# Proteins of the mouse cerebral cortex pooled across sleep-restricted, normally sleeping and aged mice [1-382 of 4973]

Cerebral cortex was taken from wild-type mice, including young animals kept on normal sleep, young animals subjected to chronic sleep restriction, and middle-aged and old controls. The study asked whether repeated loss of sleep pushes the cortical proteome toward an aged state. Proteins were labelled with isobaric tandem mass tags, fractionated and measured by mass spectrometry. This page ranks proteins by signal with all groups combined.

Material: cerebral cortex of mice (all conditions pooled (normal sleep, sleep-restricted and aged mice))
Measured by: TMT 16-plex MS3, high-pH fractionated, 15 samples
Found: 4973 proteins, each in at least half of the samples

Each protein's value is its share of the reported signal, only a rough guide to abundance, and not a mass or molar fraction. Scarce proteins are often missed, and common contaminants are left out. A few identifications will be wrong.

symbol	amount (%)
Sptan1	0.69
Actg1	0.59
Tubb4b	0.57
Cltc	0.57
Tuba1b	0.56
Dync1h1	0.55
Sptbn1	0.5
Plec	0.46
Atp1a2	0.41
Map2	0.35
Ank2	0.31
Hspa8	0.31
Dpysl2	0.3
Map1b	0.3
Map1a	0.3
Atp1a3	0.3
Atp5f1a	0.3
Atp5f1b	0.27
Gapdh	0.26
Aco2	0.26
Hk1	0.26
Pkm	0.26
Syn1	0.26
Ckb	0.25
Eno1	0.25
Stxbp1	0.25
Nsf	0.24
Aldoa	0.24
Basp1	0.24
Pclo	0.24
Bsn	0.23
Macf1	0.23
Hsp90aa1	0.22
Ap2b1	0.22
Dnm1	0.22
Atp2b2	0.22
Ywhaz	0.21
Sptbn2	0.21
Map6	0.2
Dmxl2	0.2
Ywhae	0.2
Gnao1	0.2
Cnp	0.2
Myo5a	0.2
Ap2a1	0.2
Mdh2	0.2
Pgk1	0.19
Vdac1	0.19
Atp6v1a	0.19
Camk2a	0.19
Myh10	0.17
Atp1a1	0.17
Ncam1	0.17
Atp1b1	0.17
Uba1	0.17
Crmp1	0.16
Cntn1	0.16
Glud1	0.16
Slc1a2	0.16
Immt	0.16
Pygb	0.16
Tln2	0.16
Hspa4	0.15
Slc25a4	0.15
Actn4	0.15
Fasn	0.15
Glul	0.15
Gap43	0.15
Got2	0.15
Hspd1	0.15
Atp2a2	0.15
Cadps	0.15
Tubb3	0.14
Plcb1	0.14
Synj1	0.14
Got1	0.14
Hspa9	0.14
Calm3/Calm2/Calm1	0.14
Epb41l3	0.13
Eef2	0.13
Cyfip2	0.13
Tnr	0.13
Plp1	0.13
Syt1	0.13
Vcp	0.13
Nefm	0.13
Tpi1	0.13
Napb	0.13
Slc25a12	0.13
Stx1b	0.13
Ldhb	0.13
Opa1	0.12
Eef1a2	0.12
Septin7	0.12
Syngap1	0.12
Ndufs1	0.12
Tubb2a	0.12
Gnb1	0.12
Sptb	0.12
Rtn4	0.12
Cand1	0.12
Hsph1	0.12
Pgam1	0.12
Atp6v1b2	0.12
Gpi	0.12
Ogdh	0.12
Mdh1	0.12
Ywhag	0.12
Rock2	0.11
Tkt	0.11
Ryr2	0.11
Gpd2	0.11
Vdac2	0.11
Lrp1	0.11
Srcin1	0.11
Pfkp	0.11
Aldh1l1	0.11
Dnm1l	0.11
Sucla2	0.11
Hsp90ab1	0.11
Actn1	0.11
Uqcrc2	0.11
Itpr1	0.11
Psd3	0.11
Ldha	0.11
Cap1	0.11
Gprin1	0.11
Ap2m1	0.11
Gls	0.11
Aldoc	0.11
Ppp2r1a	0.1
Cct8	0.1
Syn2	0.1
Cfl1	0.1
Dld	0.1
Camk2b	0.1
Dctn1	0.1
Ap2a2	0.1
Abat	0.1
Atp2b1	0.1
Kif5c	0.1
Vsnl1	0.1
Hnrnpu	0.1
Nckap1	0.099
Snap91	0.099
Acly	0.098
Pdhb	0.098
Syne1	0.097
Gria2	0.096
Gdi1	0.096
Pfkm	0.096
Septin5	0.096
Ckmt1	0.096
Rab3a	0.096
Tf	0.096
Aldh5a1	0.095
Nefl	0.095
Amph	0.094
Ap3b2	0.094
Nbea	0.092
Oxct1	0.092
Aak1	0.092
Sdha	0.092
Atp6v0a1	0.092
Mbp	0.091
Fscn1	0.091
Pc	0.091
Myh9	0.091
Snca	0.09
Pi4ka	0.09
Rtn1	0.089
Ina	0.089
Cacna2d1	0.089
Actr3	0.089
Bin1	0.089
Hspa12a	0.088
Npepps	0.088
Atp6v1c1	0.088
Hspa4l	0.088
Oxr1	0.087
Anxa6	0.087
Rtn3	0.087
Gdi2	0.087
Prkcg	0.087
Usp5	0.087
Nfasc	0.087
Ank3	0.086
H2bc12/H2bc4/H2bc9/…	0.086
Gda	0.086
Ndufa10	0.085
Pacsin1	0.084
Eno2	0.084
Ppp3ca	0.084
Sh3gl2	0.084
Ctnna2	0.084
Usp9x	0.083
Aars1	0.083
Ptk2b	0.082
Vdac3	0.081
Add1	0.08
Atp6v0d1	0.08
Wdr7	0.079
Dst	0.079
Calr	0.079
Ckap5	0.079
Pak1	0.079
Wdr1	0.079
Eprs1	0.078
Tufm	0.078
Tpp2	0.078
Aldh2	0.078
Sirt2	0.078
Vcl	0.078
Clasp2	0.077
Kalrn	0.077
Stip1	0.077
Atp6v1h	0.077
Hspa5	0.077
Kpnb1	0.076
Cs	0.076
Add2	0.076
Fh	0.075
Matr3	0.075
Pdia3	0.075
Cct7	0.075
Dlat	0.075
Sirpa	0.075
Cntnap1	0.075
Pgm1	0.075
Hadha	0.074
Arf1/Arf3	0.074
Vps35	0.074
Ddah1	0.074
Prdx5	0.073
Cct4	0.073
Eea1	0.073
Canx	0.073
Ap3d1	0.073
Ncdn	0.073
Map4	0.073
Ptprd	0.072
Sbf1	0.072
Prkcb	0.072
Slc25a5	0.072
Tln1	0.072
Gstm1	0.071
Ahcyl1	0.071
Sgip1	0.071
Napg	0.071
Epb41l2	0.071
Septin6	0.071
Acat1	0.071
Idh3b	0.071
Coro1a	0.071
Cct6a	0.07
Dlg2	0.07
Synpo	0.07
Lta4h	0.07
Slc3a2	0.07
Cadm3	0.07
Pde2a	0.07
Atp2b4	0.07
Ezr	0.069
Cap2	0.069
Lsamp	0.069
Acsl6	0.069
Rps27a/Uba52/Ubb/…	0.069
Akap5	0.069
Actc1/Actg2/Acta2/…	0.069
Tomm70	0.068
Atp5f1c	0.068
Atp5po	0.068
Alcam	0.068
Lrpprc	0.068
Camkv	0.068
Ppp1cb	0.067
Tubb5	0.067
Prdx1	0.067
Ndrg2	0.067
Hsp90b1	0.066
Adam22	0.066
Psmd2	0.066
Cct2	0.066
Nefh	0.066
Pdcd6ip	0.066
Tuba1a	0.066
Rap1gds1	0.066
Afg3l2	0.065
Nrxn1	0.065
Dnm3	0.065
Nrcam	0.065
Pgm2l1	0.065
Psap	0.064
Cend1	0.064
Abr	0.064
Ogt	0.064
Epb41l1	0.064
Cpne6	0.064
Rph3a	0.064
Dlg3	0.064
Slc12a5	0.064
Pip4k2b	0.064
Ndufv1	0.064
Ube2o	0.064
Tuba4a	0.064
Cycs	0.064
Prkce	0.063
Pdha1	0.063
P4hb	0.063
Plxna4	0.063
Tcp1	0.063
Ptpn11	0.062
Iqsec1	0.062
Dpysl4	0.062
Dlg1	0.062
Kif1a	0.062
Ppia	0.062
Tubb4a	0.062
Cct3	0.062
Dlg4	0.061
Mtcl3	0.061
Kif21a	0.061
Hyou1	0.061
Slc8a2	0.061
Dpp10	0.061
Aldh7a1	0.061
Yars1	0.06
Hba	0.06
Ap1b1	0.06
Syncrip	0.06
Unc13a	0.059
Ppp3r1	0.059
Gnaq	0.059
Ppid	0.059
Itsn1	0.059
Ran	0.059
Atp5pb	0.059
Letm1	0.058
Hnrnpl	0.058
Idh3a	0.058
Syp	0.058
Atp8a1	0.058
Cntnap2	0.058
Coro1c	0.058
Sfxn3	0.058
Eif4g1	0.058
Usp7	0.058
Cdc42	0.057
Actr1b	0.057
Scrn1	0.057
Nf1	0.057
Ndufa4	0.057
Cct5	0.057
Gsk3b	0.057
Prep	0.056
Anxa5	0.056
Ogdhl	0.056
Mink1	0.056
Ddb1	0.056
Lrrc7	0.056
Gpr158	0.056
Hnrnpk	0.056
Dstn	0.056
Mapk1	0.056
Ndufs2	0.056
Sptbn4	0.055
Phb1	0.055
Slc1a3	0.055
Trim2	0.055
Madd	0.055
Dars1	0.055
Acsbg1	0.055
Slc25a22	0.055
Nptn	0.055
Rab7a	0.055
Ncl	0.055
Ppp1r9b	0.055
Rufy3	0.055
Huwe1	0.055
Ntm	0.055
Tagln3	0.054
Ddx1	0.054

The most abundant proteins are the neuronal cytoskeleton, namely non-erythrocytic spectrins, actin, tubulins and the microtubule-associated proteins MAP2, MAP1A and MAP1B, along with the neuronal and glial sodium/potassium pump subunits. Presynaptic machinery (synapsin-1, Munc18-1, NSF, dynamin-1, bassoon, piccolo) and glycolytic and mitochondrial enzymes also rank high, and the myelin enzyme CNPase reflects white matter within the cortex.